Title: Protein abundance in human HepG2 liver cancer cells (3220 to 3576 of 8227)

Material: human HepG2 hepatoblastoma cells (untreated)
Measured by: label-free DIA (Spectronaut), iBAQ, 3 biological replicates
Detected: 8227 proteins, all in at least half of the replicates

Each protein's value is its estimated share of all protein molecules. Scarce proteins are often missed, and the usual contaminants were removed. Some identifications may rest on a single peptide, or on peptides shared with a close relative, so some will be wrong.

EXOC3, Exocyst complex component 3 [O60645]  17 ppm
PRKAG1, 5'-AMP-activated protein kinase subunit gamma-1 [P54619]  17 ppm
MRPL42, Large ribosomal subunit protein mL42 [Q9Y6G3]  17 ppm
ATP6V0A1, V-type proton ATPase 116 kDa subunit a 1 [Q93050]  17 ppm
SMAD2, Mothers against decapentaplegic homolog 2 [Q15796]  17 ppm
SNX4, Sorting nexin-4 [O95219]  17 ppm
ASMTL, Probable bifunctional dTTP/UTP pyrophosphatase/methyltransferase protein [O95671]  17 ppm
UBAC2, Ubiquitin-associated domain-containing protein 2 [Q8NBM4]  17 ppm
STX4, Syntaxin-4 [Q12846]  17 ppm
CDK5RAP1, Mitochondrial tRNA methylthiotransferase CDK5RAP1 [Q96SZ6]  17 ppm
MMS19, MMS19 nucleotide excision repair protein homolog [Q96T76]  17 ppm
NFKB2, Nuclear factor NF-kappa-B p100 subunit [Q00653]  17 ppm
EPN1, Epsin-1 [Q9Y6I3]  17 ppm
HSPA13, Heat shock 70 kDa protein 13 [P48723]  17 ppm
NFATC2IP, NFATC2-interacting protein [Q8NCF5]  17 ppm
CDC123, Translation initiation factor eIF2 assembly protein [O75794]  17 ppm
ZC3HC1, Zinc finger C3HC-type protein 1 [Q86WB0]  17 ppm
SMAD1, Mothers against decapentaplegic homolog 1 [Q15797]  17 ppm
VPS28, Vacuolar protein sorting-associated protein 28 homolog [Q9UK41]  17 ppm
RPS6KA1, Ribosomal protein S6 kinase alpha-1 [Q15418]  17 ppm
YY1, Transcriptional repressor protein YY1 [P25490]  17 ppm
GTF3C2, General transcription factor 3C polypeptide 2 [Q8WUA4]  16 ppm
ZC3HAV1L, Zinc finger CCCH-type antiviral protein 1-like [Q96H79]  16 ppm
RNF20, E3 ubiquitin-protein ligase BRE1A [Q5VTR2]  16 ppm
UQCC1, Ubiquinol-cytochrome c reductase complex assembly factor 1 [Q9NVA1]  16 ppm
FRG1, Protein FRG1 [Q14331]  16 ppm
TSEN34, tRNA-splicing endonuclease subunit Sen34 [Q9BSV6]  16 ppm
POP1, Ribonucleases P/MRP protein subunit POP1 [Q99575]  16 ppm
SYNJ2, Synaptojanin-2 [O15056]  16 ppm
OPA3, Optic atrophy 3 protein [Q9H6K4]  16 ppm
TMX4, Thioredoxin-related transmembrane protein 4 [Q9H1E5]  16 ppm
ASH2L, Set1/Ash2 histone methyltransferase complex subunit ASH2 [Q9UBL3]  16 ppm
RBM15, RNA-binding protein 15 [Q96T37]  16 ppm
DDX59, Probable ATP-dependent RNA helicase DDX59 [Q5T1V6]  16 ppm
AP1G2, AP-1 complex subunit gamma-like 2 [O75843]  16 ppm
LDAH, Lipid droplet-associated hydrolase [Q9H6V9]  16 ppm
LCLAT1, Lysocardiolipin acyltransferase 1 [Q6UWP7]  16 ppm
LIMS1, LIM and senescent cell antigen-like-containing domain protein 1 [P48059]  16 ppm
IGSF1, Immunoglobulin superfamily member 1 [Q8N6C5]  16 ppm
B4GALT1, Beta-1,4-galactosyltransferase 1 [P15291]  16 ppm
TXNRD2, Thioredoxin reductase 2, mitochondrial [Q9NNW7]  16 ppm
KMT2E, Inactive histone-lysine N-methyltransferase 2E [Q8IZD2]  16 ppm
PALMD, Palmdelphin [Q9NP74]  16 ppm
B3GAT3, Galactosylgalactosylxylosylprotein 3-beta-glucuronosyltransferase 3 [O94766]  16 ppm
RBM5, RNA-binding protein 5 [P52756]  16 ppm
ENTPD5, Nucleoside diphosphate phosphatase ENTPD5 [O75356]  16 ppm
CYP20A1, Cytochrome P450 20A1 [Q6UW02]  16 ppm
H6PD, GDH/6PGL endoplasmic bifunctional protein [O95479]  16 ppm
MOB2, MOB kinase activator 2 [Q70IA6]  16 ppm
HIF1AN, Hypoxia-inducible factor 1-alpha inhibitor [Q9NWT6]  16 ppm
KCT2, Keratinocyte-associated transmembrane protein 2 [Q8NC54]  16 ppm
CLASP1, CLIP-associating protein 1 [Q7Z460]  16 ppm
NRM, Nurim [Q8IXM6]  16 ppm
CHMP2A, Charged multivesicular body protein 2a [O43633]  16 ppm
DHX36, ATP-dependent DNA/RNA helicase DHX36 [Q9H2U1]  16 ppm
PTRH1, Peptidyl-tRNA hydrolase [Q86Y79]  16 ppm
MPZL2, Myelin protein zero-like protein 2 [O60487]  16 ppm
RUFY1, RUN and FYVE domain-containing protein 1 [Q96T51]  16 ppm
CWF19L1, CWF19-like protein 1 [Q69YN2]  16 ppm
TERF2IP, Telomeric repeat-binding factor 2-interacting protein 1 [Q9NYB0]  16 ppm
SOWAHC, Ankyrin repeat domain-containing protein SOWAHC [Q53LP3]  16 ppm
URI1, Unconventional prefoldin RPB5 interactor 1 [O94763]  16 ppm
NUMB, Protein numb homolog [P49757]  16 ppm
RNF40, E3 ubiquitin-protein ligase BRE1B [O75150]  16 ppm
SYAP1, Synapse-associated protein 1 [Q96A49]  16 ppm
FASTKD2, FAST kinase domain-containing protein 2, mitochondrial [Q9NYY8]  16 ppm
UBR4, E3 ubiquitin-protein ligase UBR4 [Q5T4S7]  16 ppm
ARFRP1, ADP-ribosylation factor-related protein 1 [Q13795]  16 ppm
YTHDF1, YTH domain-containing family protein 1 [Q9BYJ9]  16 ppm
TOMM7, Mitochondrial import receptor subunit TOM7 homolog [Q9P0U1]  16 ppm, found in 2 of 3
ATP6AP1, V-type proton ATPase subunit S1 [Q15904]  16 ppm
TMEM177, Transmembrane protein 177 [Q53S58]  16 ppm
AFG2B, ATPase family gene 2 protein homolog B [Q9BVQ7]  16 ppm
TMEM41A, Transmembrane protein 41A [Q96HV5]  16 ppm
YJU2, Splicing factor YJU2 [Q9BW85]  16 ppm
POLR1A, DNA-directed RNA polymerase I subunit RPA1 [O95602]  16 ppm
SFXN2, Sideroflexin-2 [Q96NB2]  16 ppm
KIFBP, KIF-binding protein [Q96EK5]  16 ppm
CDKN2A, Cyclin-dependent kinase inhibitor 2A [P42771]  16 ppm
ANKFY1, Rabankyrin-5 [Q9P2R3]  16 ppm
PI4K2A, Phosphatidylinositol 4-kinase type 2-alpha [Q9BTU6]  16 ppm
DCAF11, DDB1- and CUL4-associated factor 11 [Q8TEB1]  16 ppm
VARS2, Valine--tRNA ligase, mitochondrial [Q5ST30]  16 ppm
HAPLN1, Hyaluronan and proteoglycan link protein 1 [P10915]  16 ppm
AGRN, Agrin [O00468]  16 ppm
URB2, Unhealthy ribosome biogenesis protein 2 homolog [Q14146]  16 ppm
IRF3, Interferon regulatory factor 3 [Q14653]  16 ppm
NBN, Nibrin [O60934]  16 ppm
THAP11, THAP domain-containing protein 11 [Q96EK4]  16 ppm
OVCA2, Esterase OVCA2 [Q8WZ82]  16 ppm
MTA3, Metastasis-associated protein MTA3 [Q9BTC8]  16 ppm
AK5, Adenylate kinase isoenzyme 5 [Q9Y6K8]  16 ppm
ORMDL3, ORM1-like protein 3 [Q8N138]  16 ppm
UBE2G1, Ubiquitin-conjugating enzyme E2 G1 [P62253]  16 ppm
KNOP1, Lysine-rich nucleolar protein 1 [Q1ED39]  16 ppm
JAGN1, Protein jagunal homolog 1 [Q8N5M9]  16 ppm
MLF2, Myeloid leukemia factor 2 [Q15773]  16 ppm
LPCAT2, Lysophosphatidylcholine acyltransferase 2 [Q7L5N7]  16 ppm
TRMT11, tRNA (guanine(10)-N(2))-methyltransferase TRMT11 [Q7Z4G4]  16 ppm
GOLGB1, Golgin subfamily B member 1 [Q14789]  16 ppm
GLYCTK, Glycerate kinase [Q8IVS8]  16 ppm
DDX50, ATP-dependent RNA helicase DDX50 [Q9BQ39]  16 ppm
EEFSEC, Selenocysteine-specific elongation factor [P57772]  16 ppm
GAPVD1, GTPase-activating protein and VPS9 domain-containing protein 1 [Q14C86]  16 ppm
CDC42EP1, Cdc42 effector protein 1 [Q00587]  16 ppm
MRPS18C, Small ribosomal subunit protein bS18m [Q9Y3D5]  16 ppm
KIF22, Kinesin-like protein KIF22 [Q14807]  16 ppm
RBM34, RNA-binding protein 34 [P42696]  16 ppm
GPR108, Protein GPR108 [Q9NPR9]  16 ppm
SPTLC3, Serine palmitoyltransferase 3 [Q9NUV7]  16 ppm
PDCD2L, Programmed cell death protein 2-like [Q9BRP1]  16 ppm
ZNF638, Zinc finger protein 638 [Q14966]  16 ppm
CCDC9, Coiled-coil domain-containing protein 9 [Q9Y3X0]  16 ppm
LAMTOR4, Ragulator complex protein LAMTOR4 [Q0VGL1]  16 ppm
RMND1, Required for meiotic nuclear division protein 1 homolog [Q9NWS8]  16 ppm
HBS1L, HBS1-like protein [Q9Y450]  16 ppm
GSK3B, Glycogen synthase kinase-3 beta [P49841]  16 ppm
THOC2, THO complex subunit 2 [Q8NI27]  16 ppm
PRRC2A, Protein PRRC2A [P48634]  16 ppm
SLTM, SAFB-like transcription modulator [Q9NWH9]  16 ppm
RSRC2, Arginine/serine-rich coiled-coil protein 2 [Q7L4I2]  16 ppm
ADH4, All-trans-retinol dehydrogenase [NAD(+)] ADH4 [P08319]  15 ppm
SLC38A3, Sodium-coupled neutral amino acid transporter 3 [Q99624]  15 ppm
BOLA3, BolA-like protein 3 [Q53S33]  15 ppm
CCDC166, Coiled-coil domain-containing protein 166 [P0CW27]  15 ppm
CORO7, Coronin-7 [P57737]  15 ppm
GATAD2B, Transcriptional repressor p66-beta [Q8WXI9]  15 ppm
BNIP1, Vesicle transport protein SEC20 [Q12981]  15 ppm
GTF2E2, Transcription initiation factor IIE subunit beta [P29084]  15 ppm
TPX2, Targeting protein for Xklp2 [Q9ULW0]  15 ppm
CEMIP2, Cell surface hyaluronidase CEMIP2 [Q9UHN6]  15 ppm
PTPN2, Tyrosine-protein phosphatase non-receptor type 2 [P17706]  15 ppm
CETN2, Centrin-2 [P41208]  15 ppm
SMARCD1, SWI/SNF-related matrix-associated actin-dependent regulator of chromatin subfamily D member 1 [Q96GM5]  15 ppm
CBX8, Chromobox protein homolog 8 [Q9HC52]  15 ppm
UBE2C, Ubiquitin-conjugating enzyme E2 C [O00762]  15 ppm
EGLN1, Egl nine homolog 1 [Q9GZT9]  15 ppm
LONP2, Lon protease homolog 2, peroxisomal [Q86WA8]  15 ppm
ITGA6, Integrin alpha-6 [P23229]  15 ppm
METTL5, rRNA N(6)-adenosine-methyltransferase METTL5 [Q9NRN9]  15 ppm
LRBA, Lipopolysaccharide-responsive and beige-like anchor protein [P50851]  15 ppm
TIMM21, Mitochondrial import inner membrane translocase subunit Tim21 [Q9BVV7]  15 ppm
EEF2K, Eukaryotic elongation factor 2 kinase [O00418]  15 ppm
NAGLU, Alpha-N-acetylglucosaminidase [P54802]  15 ppm
ASCC2, Activating signal cointegrator 1 complex subunit 2 [Q9H1I8]  15 ppm
CLGN, Calmegin [O14967]  15 ppm
DMAC2L, ATP synthase subunit s, mitochondrial [Q99766]  15 ppm
APPL1, DCC-interacting protein 13-alpha [Q9UKG1]  15 ppm
ACSF3, Malonate--CoA ligase ACSF3, mitochondrial [Q4G176]  15 ppm
PTPRF, Receptor-type tyrosine-protein phosphatase F [P10586]  15 ppm
UBE2L6, Ubiquitin/ISG15-conjugating enzyme E2 L6 [O14933]  15 ppm
MRPL32, Large ribosomal subunit protein bL32m [Q9BYC8]  15 ppm
COG8, Conserved oligomeric Golgi complex subunit 8 [Q96MW5]  15 ppm
GOLGA5, Golgin subfamily A member 5 [Q8TBA6]  15 ppm
COQ9, Ubiquinone biosynthesis protein COQ9, mitochondrial [O75208]  15 ppm
SETD3, Actin-histidine N-methyltransferase [Q86TU7]  15 ppm
TBCD, Tubulin-specific chaperone D [Q9BTW9]  15 ppm
AHCTF1, Protein ELYS [Q8WYP5]  15 ppm
PXMP2, Peroxisomal membrane protein 2 [Q9NR77]  15 ppm
RAB22A, Ras-related protein Rab-22A [Q9UL26]  15 ppm
NCKAP1, Nck-associated protein 1 [Q9Y2A7]  15 ppm
CPT1A, Carnitine O-palmitoyltransferase 1, liver isoform [P50416]  15 ppm
UTP20, Small subunit processome component 20 homolog [O75691]  15 ppm
TMEM165, Putative divalent cation/proton antiporter TMEM165 [Q9HC07]  15 ppm
HNF1A, Hepatocyte nuclear factor 1-alpha [P20823]  15 ppm
MTPAP, Poly(A) RNA polymerase, mitochondrial [Q9NVV4]  15 ppm
STRN, Striatin [O43815]  15 ppm
SDR39U1, Epimerase family protein SDR39U1 [Q9NRG7]  15 ppm
DCAF7, DDB1- and CUL4-associated factor 7 [P61962]  15 ppm
TSEN15, tRNA-splicing endonuclease subunit Sen15 [Q8WW01]  15 ppm
SNX27, Sorting nexin-27 [Q96L92]  15 ppm
SERF2, Small EDRK-rich factor 2 [P84101]  15 ppm
TTC27, Tetratricopeptide repeat protein 27 [Q6P3X3]  15 ppm
RIOK1, Serine/threonine-protein kinase RIO1 [Q9BRS2]  15 ppm
DOCK7, Dedicator of cytokinesis protein 7 [Q96N67]  15 ppm
MYO1A, Unconventional myosin-Ia [Q9UBC5]  15 ppm
NOPCHAP1, NOP protein chaperone 1 [Q8N5I9]  15 ppm
APOL2, Apolipoprotein L2 [Q9BQE5]  15 ppm
RNF113A, E3 ubiquitin-protein ligase RNF113A [O15541]  15 ppm
BCL7C, B-cell CLL/lymphoma 7 protein family member C [Q8WUZ0]  15 ppm
STRN4, Striatin-4 [Q9NRL3]  15 ppm
TIMM22, Mitochondrial import inner membrane translocase subunit Tim22 [Q9Y584]  15 ppm
YIPF3, Protein YIPF3 [Q9GZM5]  15 ppm
YIPF5, Protein YIPF5 [Q969M3]  15 ppm
CNOT2, CCR4-NOT transcription complex subunit 2 [Q9NZN8]  15 ppm
ERG28, Ergosterol biosynthetic protein 28 homolog [Q9UKR5]  15 ppm
CANT1, Soluble calcium-activated nucleotidase 1 [Q8WVQ1]  15 ppm
RPAP3, RNA polymerase II-associated protein 3 [Q9H6T3]  15 ppm
PHF23, PHD finger protein 23 [Q9BUL5]  15 ppm
SIN3A, Paired amphipathic helix protein Sin3a [Q96ST3]  15 ppm
PLGRKT, Plasminogen receptor (KT) [Q9HBL7]  15 ppm
PPM1H, Protein phosphatase 1H [Q9ULR3]  15 ppm
KTI12, Protein KTI12 homolog [Q96EK9]  15 ppm
LAMA5, Laminin subunit alpha-5 [O15230]  15 ppm
TRADD, Tumor necrosis factor receptor type 1-associated DEATH domain protein [Q15628]  15 ppm
KDM8, Bifunctional peptidase and arginyl-hydroxylase JMJD5 [Q8N371]  15 ppm
FECH, Ferrochelatase, mitochondrial [P22830]  15 ppm
CUSTOS, Protein CUSTOS [Q96C57]  15 ppm
LGMN, Legumain [Q99538]  15 ppm
PPP2R5C, Serine/threonine-protein phosphatase 2A 56 kDa regulatory subunit gamma isoform [Q13362]  14 ppm
RNF5, E3 ubiquitin-protein ligase RNF5 [Q99942]  14 ppm
RBBP5, Retinoblastoma-binding protein 5 [Q15291]  14 ppm
PEX14, Peroxisomal membrane protein PEX14 [O75381]  14 ppm
CDC16, Cell division cycle protein 16 homolog [Q13042]  14 ppm
GABARAP, Gamma-aminobutyric acid receptor-associated protein [O95166]  14 ppm
NAXD, ATP-dependent (S)-NAD(P)H-hydrate dehydratase [Q8IW45]  14 ppm
LACTB, Serine beta-lactamase-like protein LACTB, mitochondrial [P83111]  14 ppm
EIF2D, Eukaryotic translation initiation factor 2D [P41214]  14 ppm
SUGP2, SURP and G-patch domain-containing protein 2 [Q8IX01]  14 ppm
MT-ND4, NADH-ubiquinone oxidoreductase chain 4 [P03905]  14 ppm
CA13, Carbonic anhydrase 13 [Q8N1Q1]  14 ppm
SMARCA2, SWI/SNF-related matrix-associated actin-dependent regulator of chromatin subfamily A member 2 [P51531]  14 ppm
DHX33, ATP-dependent RNA helicase DHX33 [Q9H6R0]  14 ppm
PPIE, Peptidyl-prolyl cis-trans isomerase E [Q9UNP9]  14 ppm
DYNLT1, Dynein light chain Tctex-type 1 [P63172]  14 ppm
AGPAT1, 1-acyl-sn-glycerol-3-phosphate acyltransferase alpha [Q99943]  14 ppm
XRCC4, DNA repair protein XRCC4 [Q13426]  14 ppm
RBM27, RNA-binding protein 27 [Q9P2N5]  14 ppm
TRIP12, E3 ubiquitin-protein ligase TRIP12 [Q14669]  14 ppm
TFIP11, Tuftelin-interacting protein 11 [Q9UBB9]  14 ppm
NKIRAS2, NF-kappa-B inhibitor-interacting Ras-like protein 2 [Q9NYR9]  14 ppm
ATXN7L3B, Ataxin-7-like protein 3B [Q96GX2]  14 ppm
POLR3K, DNA-directed RNA polymerase III subunit RPC10 [Q9Y2Y1]  14 ppm
CWC27, Spliceosome-associated protein CWC27 homolog [Q6UX04]  14 ppm
SLC39A4, Zinc transporter ZIP4 [Q6P5W5]  14 ppm
SLC27A2, Long-chain fatty acid transport protein 2 [O14975]  14 ppm
PSMB8, Proteasome subunit beta type-8 [P28062]  14 ppm
ATAD3B, ATPase family AAA domain-containing protein 3B [Q5T9A4]  14 ppm
NAGA, Alpha-N-acetylgalactosaminidase [P17050]  14 ppm
MT-ND3, NADH-ubiquinone oxidoreductase chain 3 [P03897]  14 ppm
RARS2, Probable arginine--tRNA ligase, mitochondrial [Q5T160]  14 ppm
GCFC2, Intron Large complex component GCFC2 [P16383]  14 ppm
SCAMP1, Secretory carrier-associated membrane protein 1 [O15126]  14 ppm
SLC12A4, Solute carrier family 12 member 4 [Q9UP95]  14 ppm
GLT8D1, Glycosyltransferase 8 domain-containing protein 1 [Q68CQ7]  14 ppm
CLYBL, Citramalyl-CoA lyase, mitochondrial [Q8N0X4]  14 ppm
GHDC, GH3 domain-containing protein [Q8N2G8]  14 ppm
CDC42SE2, CDC42 small effector protein 2 [Q9NRR3]  14 ppm
FKBP14, Peptidyl-prolyl cis-trans isomerase FKBP14 [Q9NWM8]  14 ppm
PTPN23, Tyrosine-protein phosphatase non-receptor type 23 [Q9H3S7]  14 ppm
MAGOH, Protein mago nashi homolog [P61326]  14 ppm
SMARCA4, SWI/SNF-related matrix-associated actin-dependent regulator of chromatin subfamily A member 4 [P51532]  14 ppm
GSTA4, Glutathione S-transferase A4 [O15217]  14 ppm
STEAP3, Metalloreductase STEAP3 [Q658P3]  14 ppm
SOX9, Transcription factor SOX-9 [P48436]  14 ppm
STX12, Syntaxin-12 [Q86Y82]  14 ppm
TUBGCP2, Gamma-tubulin complex component 2 [Q9BSJ2]  14 ppm
DCDC2, Doublecortin domain-containing protein 2 [Q9UHG0]  14 ppm
NMD3, 60S ribosomal export protein NMD3 [Q96D46]  14 ppm
FXN, Frataxin, mitochondrial [Q16595]  14 ppm
GEM, GTP-binding protein GEM [P55040]  14 ppm
EPHA2, Ephrin type-A receptor 2 [P29317]  14 ppm
SFT2D3, Vesicle transport protein SFT2C [Q587I9]  14 ppm
NUDCD3, NudC domain-containing protein 3 [Q8IVD9]  14 ppm
PRKCA, Protein kinase C alpha type [P17252]  14 ppm
HEMK2, Methyltransferase HEMK2 [Q9Y5N5]  14 ppm
ACOX3, Peroxisomal acyl-coenzyme A oxidase 3 [O15254]  14 ppm
CASK, Peripheral plasma membrane protein CASK [O14936]  14 ppm
PIH1D1, PIH1 domain-containing protein 1 [Q9NWS0]  14 ppm
ALG12, Dol-P-Man:Man(7)GlcNAc(2)-PP-Dol alpha-1,6-mannosyltransferase [Q9BV10]  14 ppm
PHACTR4, Phosphatase and actin regulator 4 [Q8IZ21]  14 ppm
C4orf36, Uncharacterized protein C4orf36 [Q96KX1]  14 ppm
CLPTM1L, Lipid scramblase CLPTM1L [Q96KA5]  14 ppm
ADNP, Activity-dependent neuroprotector homeobox protein [Q9H2P0]  14 ppm
METAP2, Methionine aminopeptidase 2 [P50579]  14 ppm
ACOT8, Acyl-coenzyme A thioesterase 8 [O14734]  14 ppm
DMAP1, DNA methyltransferase 1-associated protein 1 [Q9NPF5]  14 ppm
EMC6, ER membrane protein complex subunit 6 [Q9BV81]  14 ppm
GBF1, Golgi-specific brefeldin A-resistance guanine nucleotide exchange factor 1 [Q92538]  14 ppm
RAB3D, Ras-related protein Rab-3D [O95716]  14 ppm
USP15, Ubiquitin carboxyl-terminal hydrolase 15 [Q9Y4E8]  14 ppm
POU2F1, POU domain, class 2, transcription factor 1 [P14859]  14 ppm
DCP1A, mRNA-decapping enzyme 1A [Q9NPI6]  14 ppm
FNBP1L, Formin-binding protein 1-like [Q5T0N5]  14 ppm
SIL1, Nucleotide exchange factor SIL1 [Q9H173]  14 ppm
COG4, Conserved oligomeric Golgi complex subunit 4 [Q9H9E3]  14 ppm
ITGAV, Integrin alpha-V [P06756]  14 ppm
ARFIP2, Arfaptin-2 [P53365]  14 ppm
FADD, FAS-associated death domain protein [Q13158]  14 ppm
CDKAL1, Threonylcarbamoyladenosine tRNA methylthiotransferase [Q5VV42]  14 ppm
AHCYL1, S-adenosylhomocysteine hydrolase-like protein 1 [O43865]  14 ppm
IFITM3, Interferon-induced transmembrane protein 3 [Q01628]  14 ppm
COG5, Conserved oligomeric Golgi complex subunit 5 [Q9UP83]  14 ppm
TSPYL1, Testis-specific Y-encoded-like protein 1 [Q9H0U9]  14 ppm
MRPL51, Large ribosomal subunit protein mL51 [Q4U2R6]  14 ppm
EXOG, Nuclease EXOG, mitochondrial [Q9Y2C4]  14 ppm
GM2A, Ganglioside GM2 activator [P17900]  14 ppm
MAN2B1, Lysosomal alpha-mannosidase [O00754]  14 ppm
FOXK1, Forkhead box protein K1 [P85037]  14 ppm
MRM3, rRNA methyltransferase 3, mitochondrial [Q9HC36]  14 ppm
MRPL10, Large ribosomal subunit protein uL10m [Q7Z7H8]  14 ppm
EMILIN1, EMILIN-1 [Q9Y6C2]  14 ppm
GLE1, mRNA export factor GLE1 [Q53GS7]  14 ppm
SMIM28, Small integral membrane protein 28 [A0A1B0GU29]  14 ppm
DNMT3A, DNA (cytosine-5)-methyltransferase 3A [Q9Y6K1]  14 ppm
DDX49, Probable ATP-dependent RNA helicase DDX49 [Q9Y6V7]  14 ppm
MYO1E, Unconventional myosin-Ie [Q12965]  14 ppm
NOA1, Nitric oxide-associated protein 1 [Q8NC60]  14 ppm
ZNRD2, Protein ZNRD2 [O60232]  14 ppm
CEBPA, CCAAT/enhancer-binding protein alpha [P49715]  14 ppm
AMFR, E3 ubiquitin-protein ligase AMFR [Q9UKV5]  14 ppm
PELO, Protein pelota homolog [Q9BRX2]  14 ppm
CORO1A, Coronin-1A [P31146]  14 ppm
C6orf132, Uncharacterized protein C6orf132 [Q5T0Z8]  14 ppm
VPS26B, Vacuolar protein sorting-associated protein 26B [Q4G0F5]  14 ppm
DICER1, Endoribonuclease Dicer [Q9UPY3]  14 ppm
VAMP7, Vesicle-associated membrane protein 7 [P51809]  14 ppm
TRUB2, Pseudouridylate synthase TRUB2, mitochondrial [O95900]  14 ppm
CYRIA, CYFIP-related Rac1 interactor A [Q9H0Q0]  13 ppm
SORBS2, Sorbin and SH3 domain-containing protein 2 [O94875]  13 ppm
LANCL2, LanC-like protein 2 [Q9NS86]  13 ppm
PDS5B, Sister chromatid cohesion protein PDS5 homolog B [Q9NTI5]  13 ppm
MYO1D, Unconventional myosin-Id [O94832]  13 ppm
SDC2, Syndecan-2 [P34741]  13 ppm
GPN1, GPN-loop GTPase 1 [Q9HCN4]  13 ppm
ARHGEF10L, Rho guanine nucleotide exchange factor 10-like protein [Q9HCE6]  13 ppm
AMACR, Alpha-methylacyl-CoA racemase [Q9UHK6]  13 ppm
NSRP1, Nuclear speckle splicing regulatory protein 1 [Q9H0G5]  13 ppm
RBIS, Ribosomal biogenesis factor [Q8N0T1]  13 ppm
ELP2, Elongator complex protein 2 [Q6IA86]  13 ppm
GPC6, Glypican-6 [Q9Y625]  13 ppm
HINT3, Adenosine 5'-monophosphoramidase HINT3 [Q9NQE9]  13 ppm
RP2, Protein XRP2 [O75695]  13 ppm
PPP4R1, Serine/threonine-protein phosphatase 4 regulatory subunit 1 [Q8TF05]  13 ppm
SPHK1, Sphingosine kinase 1 [Q9NYA1]  13 ppm
NACC1, Nucleus accumbens-associated protein 1 [Q96RE7]  13 ppm
DUSP12, Dual specificity protein phosphatase 12 [Q9UNI6]  13 ppm
VPS45, Vacuolar protein sorting-associated protein 45 [Q9NRW7]  13 ppm
CD74, HLA class II histocompatibility antigen gamma chain [P04233]  13 ppm
CD59, CD59 glycoprotein [P13987]  13 ppm
PTPN12, Tyrosine-protein phosphatase non-receptor type 12 [Q05209]  13 ppm
ZFYVE16, Zinc finger FYVE domain-containing protein 16 [Q7Z3T8]  13 ppm
TTC4, Tetratricopeptide repeat protein 4 [O95801]  13 ppm
POLR3F, DNA-directed RNA polymerase III subunit RPC6 [Q9H1D9]  13 ppm
LIG1, DNA ligase 1 [P18858]  13 ppm
ARSA, Arylsulfatase A [P15289]  13 ppm
RBM19, Probable RNA-binding protein 19 [Q9Y4C8]  13 ppm
MOCOS, Molybdenum cofactor sulfurase [Q96EN8]  13 ppm
NEK9, Serine/threonine-protein kinase Nek9 [Q8TD19]  13 ppm
RNF31, E3 ubiquitin-protein ligase RNF31 [Q96EP0]  13 ppm
PLS1, Plastin-1 [Q14651]  13 ppm
GINS1, DNA replication complex GINS protein PSF1 [Q14691]  13 ppm
PNKP, Bifunctional polynucleotide phosphatase/kinase [Q96T60]  13 ppm
ZNF512, Zinc finger protein 512 [Q96ME7]  13 ppm
C1GALT1, Glycoprotein-N-acetylgalactosamine 3-beta-galactosyltransferase 1 [Q9NS00]  13 ppm
AAGAB, Alpha- and gamma-adaptin-binding protein p34 [Q6PD74]  13 ppm
ELOVL5, Very long chain fatty acid elongase 5 [Q9NYP7]  13 ppm
LRWD1, Leucine-rich repeat and WD repeat-containing protein 1 [Q9UFC0]  13 ppm
LGALSL, Galectin-related protein [Q3ZCW2]  13 ppm
LSG1, Large subunit GTPase 1 homolog [Q9H089]  13 ppm
SNX15, Sorting nexin-15 [Q9NRS6]  13 ppm
TRIP4, Activating signal cointegrator 1 [Q15650]  13 ppm
ISY1, Pre-mRNA-splicing factor ISY1 homolog [Q9ULR0]  13 ppm
SDAD1, Protein SDA1 homolog [Q9NVU7]  13 ppm
TBP, TATA-box-binding protein [P20226]  13 ppm
FADS2, Acyl-CoA 6-desaturase [O95864]  13 ppm
SWAP70, Switch-associated protein 70 [Q9UH65]  13 ppm